**Caenorhabditis elegans pes-9 (Peptidase M20 dimerisation domain-containing protein)**

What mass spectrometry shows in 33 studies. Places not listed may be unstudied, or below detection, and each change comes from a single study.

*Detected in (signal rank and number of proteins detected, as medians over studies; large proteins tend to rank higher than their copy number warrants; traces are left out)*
• whole animal; #190 of 4300 (5 studies, 80 to 440)
• dauer larva; #180 of 3100 (1 study)
• larva; #230 of 3300 (1 study)
• whole body; #240 of 3300 (8 studies, middle half 160 to 270)
• gonad; #220 of 2500 (1 study)
• whole organism; #340 of 4100 (6 studies, 220 to 380)
• L4 larva; #220 of 1700 (1 study)
• intestine; #280 of 2100 (1 study)
• young adult; #460 of 3000 (4 studies, 120 to 580)
• embryo; #430 of 1900 (1 study)
• adult worm; #480 of 2100 (1 study)
• whole worm; #410 of 1400 (1 study)
• germline; #460 of 720 (1 study)

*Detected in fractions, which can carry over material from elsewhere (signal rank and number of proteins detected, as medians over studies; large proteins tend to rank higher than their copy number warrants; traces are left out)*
• whole-animal lysate, soluble fraction; #270 of 4000 (1 study)
• whole animal, insoluble fraction; #290 of 3900 (1 study)
• whole animal, polysomes; #530 of 2900 (1 study)

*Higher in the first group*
• added Sip1 vs no added chaperone, in insoluble fraction of lysate from non-synchronized hsp-17 deletion Caenorhabditis elegans heated at 37 °C: 7.1-fold (n=4)

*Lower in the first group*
• adult day 10 vs adult day 1, in single whole adult Caenorhabditis elegans worms: 2-fold (n=10)
• adult day 10 vs adult day 5, in single whole adult Caenorhabditis elegans worms: 2.8-fold (n=10)
• day 6 vs day 0, wild type, in insoluble protein aggregates from Caenorhabditis elegans: 3.1-fold (n=3)
• added Hsp16.2 vs no added chaperone, in insoluble fraction of lysate from non-synchronized hsp-17 deletion Caenorhabditis elegans heated at 37 °C: 6.4-fold (n=4)
• day 15 vs day 1 of adulthood, wild type, in whole adult C. elegans worms: 2.1-fold (n=4)
• adult day 12 vs adult day 2, both control RNAi, in whole adult Caenorhabditis elegans worms fed E. coli HT115: 2.1-fold (n=5)

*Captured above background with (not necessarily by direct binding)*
• MSTR-1::TurboID pull-down vs wild-type N2 (no TurboID), in streptavidin pull-downs from L4-stage Caenorhabditis elegans worms grown on OP50 with biotin at 25 C: 4.1-fold (n=3)
• Sip1 pull-down vs pre-immune serum control, at 37 °C, in antiserum co-immunoprecipitations from lysate of mixed-stage Caenorhabditis elegans worms: 2.8-fold (n=3)